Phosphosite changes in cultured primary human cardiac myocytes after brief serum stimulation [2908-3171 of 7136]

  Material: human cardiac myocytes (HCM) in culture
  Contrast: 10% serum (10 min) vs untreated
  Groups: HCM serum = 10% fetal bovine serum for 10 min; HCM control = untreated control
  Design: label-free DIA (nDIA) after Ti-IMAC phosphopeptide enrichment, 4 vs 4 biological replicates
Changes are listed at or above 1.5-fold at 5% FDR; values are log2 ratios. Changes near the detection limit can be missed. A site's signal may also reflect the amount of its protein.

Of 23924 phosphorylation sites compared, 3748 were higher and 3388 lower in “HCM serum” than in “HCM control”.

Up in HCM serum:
Symbol	Residue	Accession	Name	Log2 fold change	Same direction in
MAPK1	T181	P28482	Mitogen-activated protein kinase 1	+2.0	4/4
NFIA	S373	Q12857	Nuclear factor 1 A-type	+2.0	4/4
CBX6	S151	O95503	Chromobox protein homolog 6	+2.0	4/4
PBRM1	S948	Q86U86	Protein polybromo-1	+2.0	4/4
LIN9	S309	Q5TKA1	Protein lin-9 homolog	+2.0	4/4
TAF12	T43	Q16514	Transcription initiation factor TFIID subunit 12	+2.0	4/4
ARHGAP35	S589	Q9NRY4	Rho GTPase-activating protein 35	+2.0	4/4
NCAPD2	S1330	Q15021	Condensin complex subunit 1	+2.0	4/4
ZFYVE9	S306	O95405	Zinc finger FYVE domain-containing protein 9	+2.0	4/4
PHKB	S34	Q93100	Phosphorylase b kinase regulatory subunit beta	+2.0	4/4
SSH3	S70	Q8TE77	Protein phosphatase Slingshot homolog 3	+2.0	4/4
MRTFA	S385	Q969V6	Myocardin-related transcription factor A	+2.0	4/4
SETX	S642	Q7Z333	Probable helicase senataxin	+2.0	4/4
LRCH2	S521	Q5VUJ6	Leucine-rich repeat and calponin homology domain-containing protein 2	+2.0	4/4
MAP3K5	S1240	Q99683	Mitogen-activated protein kinase kinase kinase 5	+2.0	4/4
PARD3	S962	Q8TEW0	Partitioning defective 3 homolog	+2.0	4/4
RIN1	S258	Q13671	Ras and Rab interactor 1	+2.0	4/4
TACC1	S4	O75410	Transforming acidic coiled-coil-containing protein 1	+2.0	4/4
ITGA5	S1047	P08648	Integrin alpha-5	+2.0	4/4
TEX264	S244	Q9Y6I9	Testis-expressed protein 264	+2.0	4/4
MAP2	S788	P11137	Microtubule-associated protein 2	+2.0	4/4
EPN2	S426	O95208	Epsin-2	+2.0	4/4
SSBP2	T333	P81877	Single-stranded DNA-binding protein 2	+2.0	4/4
DGCR2	S381	P98153	Integral membrane protein DGCR2/IDD	+2.0	4/4
AHNAK	S2423	Q09666	Neuroblast differentiation-associated protein AHNAK	+2.0	4/4
CBX8	S265	Q9HC52	Chromobox protein homolog 8	+2.0	4/4
NELFE	S131	P18615	Negative elongation factor E	+2.0	4/4
DDX42	S754	Q86XP3	ATP-dependent RNA helicase DDX42	+2.0	4/4
ZXDA	S34	P98168	Zinc finger X-linked protein ZXDA	+2.0	4/4
NCOR1	S509	O75376	Nuclear receptor corepressor 1	+2.0	4/4
LPP	Y273	Q93052	Lipoma-preferred partner	+2.0	4/4
MARK2	S40	Q7KZI7	Serine/threonine-protein kinase MARK2	+2.0	4/4
IKZF4	S81	Q9H2S9	Zinc finger protein Eos	+2.0	4/4
PTPN14	Y425	Q15678	Tyrosine-protein phosphatase non-receptor type 14	+2.0	4/4
NUP214	S610	P35658	Nuclear pore complex protein Nup214	+2.0	4/4
ARPIN	S194	Q7Z6K5	Arpin	+2.0	4/4
MED1	T1057	Q15648	Mediator of RNA polymerase II transcription subunit 1	+2.0	4/4
RXRA	S21	P19793	Retinoic acid receptor RXR-alpha	+2.0	4/4
TOMM40	S142	O96008	Mitochondrial import receptor subunit TOM40 homolog	+2.0	4/4
SENP7	S11	Q9BQF6	Sentrin-specific protease 7	+2.0	4/4
SRRM2	S2272	Q9UQ35	Serine/arginine repetitive matrix protein 2	+2.0	4/4
TRIM46	S627	Q7Z4K8	Tripartite motif-containing protein 46	+2.0	4/4
EIF4B	S16	P23588	Eukaryotic translation initiation factor 4B	+2.0	4/4
VPS26B	S302	Q4G0F5	Vacuolar protein sorting-associated protein 26B	+2.0	4/4
AFF3	S316	P51826	AF4/FMR2 family member 3	+2.0	4/4
GPRIN1	S799	Q7Z2K8	G protein-regulated inducer of neurite outgrowth 1	+2.0	4/4
ARHGEF2	T679	Q92974	Rho guanine nucleotide exchange factor 2	+2.0	4/4
SETD1B	T1558	Q9UPS6	Histone-lysine N-methyltransferase SETD1B	+2.0	4/4
RXRB	T60	P28702	Retinoic acid receptor RXR-beta	+2.0	4/4
EIF2AK4	S205	Q9P2K8	eIF-2-alpha kinase GCN2	+2.0	4/4
SYMPK	T20	Q92797	Symplekin	+2.0	4/4
SIPA1L3	S1382	O60292	Signal-induced proliferation-associated 1-like protein 3	+2.0	4/4
HUWE1	T3924	Q7Z6Z7	E3 ubiquitin-protein ligase HUWE1	+2.0	4/4
TRIO	S2375	O75962	Triple functional domain protein	+2.0	4/4
SEMA5A	S1010	Q13591	Semaphorin-5A	+2.0	4/4
SPECC1L	S277	Q69YQ0	Cytospin-A	+2.0	4/4
ACIN1	S863	Q9UKV3	Apoptotic chromatin condensation inducer in the nucleus	+2.0	4/4
AFDN	S1799	P55196	Afadin	+2.0	4/4
PPP1R13L	S357	Q8WUF5	RelA-associated inhibitor	+2.0	4/4
RHBDF2	S325	Q6PJF5	Inactive rhomboid protein 2	+2.0	4/4
SZT2	T2434	Q5T011	KICSTOR complex protein SZT2	+1.9	4/4
TRIM24	S685	O15164	Transcription intermediary factor 1-alpha	+1.9	4/4
DNMT1	S143	P26358	DNA (cytosine-5)-methyltransferase 1	+1.9	4/4
DST	S3330	Q03001	Dystonin	+1.9	4/4
NFKB2	S161	Q00653	Nuclear factor NF-kappa-B p100 subunit	+1.9	4/4
BOP1	T106	Q14137	Ribosome biogenesis protein BOP1	+1.9	4/4
SOS1	S1161	Q07889	Son of sevenless homolog 1	+1.9	4/4
ADD1	S12	P35611	Alpha-adducin	+1.9	4/4
TBC1D9B	S796	Q66K14	TBC1 domain family member 9B	+1.9	4/4
GYS1	S727	P13807	Glycogen [starch] synthase, muscle	+1.9	4/4
ACD	S316	Q96AP0	Adrenocortical dysplasia protein homolog	+1.9	4/4
CAST	S295	P20810	Calpastatin	+1.9	4/4
PRKD1	S548	Q15139	Serine/threonine-protein kinase D1	+1.9	4/4
ZNF280D	S104	Q6N043	Zinc finger protein 280D	+1.9	4/4
PRDM2	S421	Q13029	PR domain zinc finger protein 2	+1.9	4/4
EFR3A	S220	Q14156	Protein EFR3 homolog A	+1.9	4/4
KANK2	S463	Q63ZY3	KN motif and ankyrin repeat domain-containing protein 2	+1.9	4/4
CAST	T135	P20810	Calpastatin	+1.9	4/4
HUWE1	T2554	Q7Z6Z7	E3 ubiquitin-protein ligase HUWE1	+1.9	4/4
GPKOW	T216	Q92917	G-patch domain and KOW motifs-containing protein	+1.9	4/4
PHACTR4	S270	Q8IZ21	Phosphatase and actin regulator 4	+1.9	4/4
SNX19	S699	Q92543	Sorting nexin-19	+1.9	4/4
RAI14	T249	Q9P0K7	Ankycorbin	+1.9	4/4
SIMC1	T69	Q8NDZ2	SUMO-interacting motif-containing protein 1	+1.9	4/4
CDC27	S364	P30260	Cell division cycle protein 27 homolog	+1.9	4/4
RFTN1	S521	Q14699	Raftlin	+1.9	4/4
ARHGEF40	S997	Q8TER5	Rho guanine nucleotide exchange factor 40	+1.9	4/4
RAB3GAP1	S379	Q15042	Rab3 GTPase-activating protein catalytic subunit	+1.9	4/4
REPS1	S143	Q96D71	RalBP1-associated Eps domain-containing protein 1	+1.9	4/4
RAPH1	T874	Q70E73	Ras-associated and pleckstrin homology domains-containing protein 1	+1.9	4/4
RAVER1	S524	Q8IY67	Ribonucleoprotein PTB-binding 1	+1.9	4/4
KAT6A	T369	Q92794	Histone acetyltransferase KAT6A	+1.9	4/4
MAP7D1	S232	Q3KQU3	MAP7 domain-containing protein 1	+1.9	4/4
NEDD1	S325	Q8NHV4	Protein NEDD1	+1.9	4/4
NUDCD3	S355	Q8IVD9	NudC domain-containing protein 3	+1.9	4/4
ASH1L	S1226	Q9NR48	Histone-lysine N-methyltransferase ASH1L	+1.9	4/4
DCK	S11	P27707	Deoxycytidine kinase	+1.9	4/4
CLCC1	S438	Q96S66	Chloride channel CLIC-like protein 1	+1.9	4/4
PRKD1	S208	Q15139	Serine/threonine-protein kinase D1	+1.9	4/4
FTSJ3	T573	Q8IY81	pre-rRNA 2'-O-ribose RNA methyltransferase FTSJ3	+1.9	4/4
RNF40	S219	O75150	E3 ubiquitin-protein ligase BRE1B	+1.9	4/4
PPL	S1657	O60437	Periplakin	+1.9	4/4
PPP6R1	S726	Q9UPN7	Serine/threonine-protein phosphatase 6 regulatory subunit 1	+1.9	4/4
FZD6	S526	O60353	Frizzled-6	+1.9	4/4
METTL13	S99	Q8N6R0	eEF1A lysine and N-terminal methyltransferase	+1.9	4/4
BNIP3L	S166	O60238	BCL2/adenovirus E1B 19 kDa protein-interacting protein 3-like	+1.9	4/4
RSBN1	S547	Q5VWQ0	Lysine-specific demethylase 9	+1.9	4/4
VPS26B	S304	Q4G0F5	Vacuolar protein sorting-associated protein 26B	+1.9	4/4
PDE1A	S120	P54750	Dual specificity calcium/calmodulin-dependent 3',5'-cyclic nucleotide phosphodiesterase 1A	+1.9	4/4
NCOR2	S2058	Q9Y618	Nuclear receptor corepressor 2	+1.9	4/4
SYNPO2	S777	Q9UMS6	Synaptopodin-2	+1.9	4/4
PHLDB2	S468	Q86SQ0	Pleckstrin homology-like domain family B member 2	+1.9	4/4
ABL1	T852	P00519	Tyrosine-protein kinase ABL1	+1.9	4/4
ZNF407	S426	Q9C0G0	Zinc finger protein 407	+1.9	4/4
NFAT5	T135	O94916	Nuclear factor of activated T-cells 5	+1.9	4/4
SYNM	S1181	O15061	Synemin	+1.9	4/4
MYCBP2	Y2874	O75592	E3 ubiquitin-protein ligase MYCBP2	+1.9	4/4
GPSM1	S387	Q86YR5	G-protein-signaling modulator 1	+1.9	4/4
TP53BP1	S518	Q12888	TP53-binding protein 1	+1.9	4/4
CCDC117	S53	Q8IWD4	Coiled-coil domain-containing protein 117	+1.9	4/4
KANSL1	S820	Q7Z3B3	KAT8 regulatory NSL complex subunit 1	+1.9	4/4
PRKD2	S198	Q9BZL6	Serine/threonine-protein kinase D2	+1.9	4/4
TPD52L2	S161	O43399	Tumor protein D54	+1.9	4/4
DOCK1	T1772	Q14185	Dedicator of cytokinesis protein 1	+1.9	4/4
DLC1	S548	Q96QB1	Rho GTPase-activating protein 7	+1.9	4/4
PSD3	S380	Q9NYI0	PH and SEC7 domain-containing protein 3	+1.9	4/4
AHDC1	Y871	Q5TGY3	Transcription factor Gibbin	+1.9	4/4
PHLDB1	S638	Q86UU1	Pleckstrin homology-like domain family B member 1	+1.9	4/4
RAB3GAP2	S31	Q9H2M9	Rab3 GTPase-activating protein non-catalytic subunit	+1.9	4/4
AHNAK2	S2207	Q8IVF2	Protein AHNAK2	+1.9	4/4
MORC2	S696	Q9Y6X9	ATPase MORC2	+1.9	4/4
PHF14	S835	O94880	PHD finger protein 14	+1.9	4/4

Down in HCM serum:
Gene	Residue	Protein id	Protein name	Log2 fold change	Same direction in
LASP1	T104	Q14847	LIM and SH3 domain protein 1	-1.8	4/4
SPEN	T2460	Q96T58	Msx2-interacting protein	-1.8	4/4
VCL	S816	P18206	Vinculin	-1.8	4/4
TBC1D4	S566	O60343	TBC1 domain family member 4	-1.8	4/4
USP25	T1006	Q9UHP3	Ubiquitin carboxyl-terminal hydrolase 25	-1.8	4/4
HECTD1	S1533	Q9ULT8	E3 ubiquitin-protein ligase HECTD1	-1.8	4/4
GEM	T12	P55040	GTP-binding protein GEM	-1.8	4/4
PPFIA3	S1164	O75145	Liprin-alpha-3	-1.8	4/4
SYNPO	S758	Q8N3V7	Synaptopodin	-1.8	4/4
TCF20	S1262	Q9UGU0	Transcription factor 20	-1.7	4/4
SOX5	S21	P35711	Transcription factor SOX-5	-1.7	4/4
HIVEP2	S819	P31629	Transcription factor HIVEP2	-1.7	4/4
ARHGEF5	S1405	Q12774	Rho guanine nucleotide exchange factor 5	-1.7	4/4
KMT2A	S2121	Q03164	Histone-lysine N-methyltransferase 2A	-1.7	4/4
DCP1B	S147	Q8IZD4	mRNA-decapping enzyme 1B	-1.7	4/4
NHS	S1046	Q6T4R5	Actin remodeling regulator NHS	-1.7	4/4
PRUNE2	S1789	Q8WUY3	Protein prune homolog 2	-1.7	4/4
EEIG2	S193	Q5T8I3	EEIG family member 2	-1.7	4/4
AHDC1	S1507	Q5TGY3	Transcription factor Gibbin	-1.7	4/4
SCYL2	S622	Q6P3W7	SCY1-like protein 2	-1.7	4/4
ANKS1B	S738	Q7Z6G8	Ankyrin repeat and sterile alpha motif domain-containing protein 1B	-1.7	4/4
KIF1B	S1659	O60333	Kinesin-like protein KIF1B	-1.7	4/4
AKNA	T877	Q7Z591	Microtubule organization protein AKNA	-1.7	4/4
ADD1	T494	P35611	Alpha-adducin	-1.7	4/4
SPIRE2	S371	Q8WWL2	Protein spire homolog 2	-1.7	4/4
TIMELESS	S1149	Q9UNS1	Protein timeless homolog	-1.7	4/4
SMPD4	S554	Q9NXE4	Sphingomyelin phosphodiesterase 4	-1.7	4/4
MAST4	S1397	O15021	Microtubule-associated serine/threonine-protein kinase 4	-1.7	4/4
SLC4A7	S242	Q9Y6M7	Sodium bicarbonate cotransporter 3	-1.7	4/4
SETX	S1303	Q7Z333	Probable helicase senataxin	-1.7	4/4
SRFBP1	S367	Q8NEF9	Serum response factor-binding protein 1	-1.7	4/4
GAPDH	T153	P04406	Glyceraldehyde-3-phosphate dehydrogenase	-1.7	4/4
MKI67	T2325	P46013	Proliferation marker protein Ki-67	-1.7	4/4
KANK2	S246	Q63ZY3	KN motif and ankyrin repeat domain-containing protein 2	-1.7	4/4
OSBPL11	S181	Q9BXB4	Oxysterol-binding protein-related protein 11	-1.7	4/4
AFDN	T533	P55196	Afadin	-1.7	4/4
ANK3	S4278	Q12955	Ankyrin-3	-1.7	4/4
EPB41L2	T673	O43491	Band 4.1-like protein 2	-1.7	4/4
OSBPL7	S256	Q9BZF2	Oxysterol-binding protein-related protein 7	-1.7	4/4
WIPF1	T398	O43516	WAS/WASL-interacting protein family member 1	-1.7	4/4
HMGA1	T53	P17096	High mobility group protein HMG-I/HMG-Y	-1.7	4/4
WDR46	S41	O15213	WD repeat-containing protein 46	-1.7	4/4
TNKS1BP1	S1602	Q9C0C2	182 kDa tankyrase-1-binding protein	-1.7	4/4
AFDN	S1501	P55196	Afadin	-1.7	4/4
MAP7D1	S252	Q3KQU3	MAP7 domain-containing protein 1	-1.7	4/4
PI4KA	S260	P42356	Phosphatidylinositol 4-kinase alpha	-1.7	4/4
ATG2B	S379	Q96BY7	Autophagy-related protein 2 homolog B	-1.7	4/4
SLAIN2	S353	Q9P270	SLAIN motif-containing protein 2	-1.7	4/4
SLAIN2	S357	Q9P270	SLAIN motif-containing protein 2	-1.7	4/4
STAT1	S740	P42224	Signal transducer and activator of transcription 1-alpha/beta	-1.7	4/4
ARHGAP21	S682	Q5T5U3	Rho GTPase-activating protein 21	-1.7	4/4
PHLDB2	S71	Q86SQ0	Pleckstrin homology-like domain family B member 2	-1.7	4/4
PPP1R13L	T308	Q8WUF5	RelA-associated inhibitor	-1.7	4/4
TRPM4	T33	Q8TD43	Transient receptor potential cation channel subfamily M member 4	-1.7	4/4
PROB1	S260	E7EW31	Proline-rich basic protein 1	-1.7	4/4
FRMD4B	S662	Q9Y2L6	FERM domain-containing protein 4B	-1.7	4/4
NRG1	T482	Q02297	Pro-neuregulin-1, membrane-bound isoform	-1.7	4/4
FTSJ1	Y274	Q9UET6	tRNA (cytidine(32)/guanosine(34)-2'-O)-methyltransferase	-1.7	4/4
AHNAK2	S688	Q8IVF2	Protein AHNAK2	-1.7	4/4
ECSCR	S186	Q19T08	Endothelial cell-specific chemotaxis regulator	-1.7	4/4
TTC1	S265	Q99614	Tetratricopeptide repeat protein 1	-1.7	4/4
FAM234A	S21	Q9H0X4	Protein FAM234A	-1.7	4/4
AMOTL2	S236	Q9Y2J4	Angiomotin-like protein 2	-1.7	4/4
TK1	S231	P04183	Thymidine kinase, cytosolic	-1.7	4/4
ZNF532	S418	Q9HCE3	Zinc finger protein 532	-1.7	4/4
ARHGAP32	S1401	A7KAX9	Rho GTPase-activating protein 32	-1.7	4/4
TFPI2	S168	P48307	Tissue factor pathway inhibitor 2	-1.7	4/4
PLEKHG2	S610	Q9H7P9	Pleckstrin homology domain-containing family G member 2	-1.7	4/4
MAP3K2	S347	Q9Y2U5	Mitogen-activated protein kinase kinase kinase 2	-1.7	4/4
IRF2BPL	S659	Q9H1B7	Probable E3 ubiquitin-protein ligase IRF2BPL	-1.7	4/4
GAPVD1	S466	Q14C86	GTPase-activating protein and VPS9 domain-containing protein 1	-1.7	4/4
RPAP1	S72	Q9BWH6	RNA polymerase II-associated protein 1	-1.7	4/4
MAP7D1	S249	Q3KQU3	MAP7 domain-containing protein 1	-1.7	4/4
ZNF407	S1262	Q9C0G0	Zinc finger protein 407	-1.7	4/4
RB1	S807	P06400	Retinoblastoma-associated protein	-1.7	4/4
MYCBP2	S2787	O75592	E3 ubiquitin-protein ligase MYCBP2	-1.7	4/4
ARHGEF17	T809	Q96PE2	Rho guanine nucleotide exchange factor 17	-1.7	4/4
MPP1	S241	Q00013	55 kDa erythrocyte membrane protein	-1.7	4/4
MINK1	T565	Q8N4C8	Misshapen-like kinase 1	-1.7	4/4
MAST2	S931	Q6P0Q8	Microtubule-associated serine/threonine-protein kinase 2	-1.7	4/4
ARHGEF17	S1002	Q96PE2	Rho guanine nucleotide exchange factor 17	-1.7	4/4
BRD10	T599	Q5HYC2	Uncharacterized bromodomain-containing protein 10	-1.7	4/4
MAST4	S248	O15021	Microtubule-associated serine/threonine-protein kinase 4	-1.7	4/4
ARHGEF37	S665	A1IGU5	Rho guanine nucleotide exchange factor 37	-1.7	4/4
IRF2BP2	S318	Q7Z5L9	Interferon regulatory factor 2-binding protein 2	-1.7	4/4
NCKAP5L	S1280	Q9HCH0	Nck-associated protein 5-like	-1.7	4/4
STIM1	S608	Q13586	Stromal interaction molecule 1	-1.7	4/4
RANBP3	S333	Q9H6Z4	Ran-binding protein 3	-1.7	4/4
MICALL2	S249	Q8IY33	MICAL-like protein 2	-1.7	4/4
ELP5	S252	Q8TE02	Elongator complex protein 5	-1.7	4/4
PCBP2	Y182	Q15366	Poly(rC)-binding protein 2	-1.7	4/4
HELB	S1058	Q8NG08	DNA helicase B	-1.7	4/4
MICALL1	S391	Q8N3F8	MICAL-like protein 1	-1.7	4/4
RIF1	S2465	Q5UIP0	Telomere-associated protein RIF1	-1.7	4/4
ZNF592	S142	Q92610	Zinc finger protein 592	-1.7	4/4
GLG1	S416	Q92896	Golgi apparatus protein 1	-1.7	4/4
NUMB	S425	P49757	Protein numb homolog	-1.7	4/4
KIF5B	S833	P33176	Kinesin-1 heavy chain	-1.7	4/4
KANSL1	S991	Q7Z3B3	KAT8 regulatory NSL complex subunit 1	-1.7	4/4
AFAP1	S664	Q8N556	Actin filament-associated protein 1	-1.6	4/4
TTC7B	S629	Q86TV6	Tetratricopeptide repeat protein 7B	-1.6	4/4
MIA2	Y1127	Q96PC5	Melanoma inhibitory activity protein 2	-1.6	4/4
EPB41L2	S683	O43491	Band 4.1-like protein 2	-1.6	4/4
PROSER2	S166	Q86WR7	Proline and serine-rich protein 2	-1.6	4/4
SLC20A1	S455	Q8WUM9	Sodium-dependent phosphate transporter 1	-1.6	4/4
ARHGAP31	T966	Q2M1Z3	Rho GTPase-activating protein 31	-1.6	4/4
DLGAP4	S665	Q9Y2H0	Disks large-associated protein 4	-1.6	4/4
RGL2	S13	O15211	Ral guanine nucleotide dissociation stimulator-like 2	-1.6	4/4
EPS8	T620	Q12929	Epidermal growth factor receptor kinase substrate 8	-1.6	4/4
AHNAK	S412	Q09666	Neuroblast differentiation-associated protein AHNAK	-1.6	4/4
RALBP1	S11	Q15311	RalA-binding protein 1	-1.6	4/4
CEP89	S50	Q96ST8	Centrosomal protein of 89 kDa	-1.6	4/4
RASAL2	S89	Q9UJF2	Ras GTPase-activating protein nGAP	-1.6	4/4
SETD5	S1246	Q9C0A6	Histone-lysine N-methyltransferase SETD5	-1.6	4/4
DSTN	S3	P60981	Destrin	-1.6	4/4
SBF1	T1034	O95248	Myotubularin-related protein 5	-1.6	4/4
WWC2	S269	Q6AWC2	Protein WWC2	-1.6	4/4
WASF1	S333	Q92558	Actin-binding protein WASF1	-1.6	4/4
TAB3	S385	Q8N5C8	TGF-beta-activated kinase 1 and MAP3K7-binding protein 3	-1.6	4/4
SASH1	S721	O94885	SAM and SH3 domain-containing protein 1	-1.6	4/4
RANBP2	S1573	P49792	E3 SUMO-protein ligase RanBP2	-1.6	4/4
SLC38A10	S612	Q9HBR0	Solute carrier family 38 member 10	-1.6	4/4
SCARF2	S698	Q96GP6	Scavenger receptor class F member 2	-1.6	4/4
PPP1R14A	S26	Q96A00	Protein phosphatase 1 regulatory subunit 14A	-1.6	4/4
PARD3	S1196	Q8TEW0	Partitioning defective 3 homolog	-1.6	4/4
RAPH1	Y823	Q70E73	Ras-associated and pleckstrin homology domains-containing protein 1	-1.6	4/4
AHNAK	S4150	Q09666	Neuroblast differentiation-associated protein AHNAK	-1.6	4/4
RBM12	S422	Q9NTZ6	RNA-binding protein 12	-1.6	4/4
HIVEP1	S1180	P15822	Zinc finger protein 40	-1.6	4/4
CEP170B	S1199	Q9Y4F5	Centrosomal protein of 170 kDa protein B	-1.6	4/4
TJAP1	S345	Q5JTD0	Tight junction-associated protein 1	-1.6	4/4
EIF4ENIF1	S977	Q9NRA8	Eukaryotic translation initiation factor 4E transporter	-1.6	4/4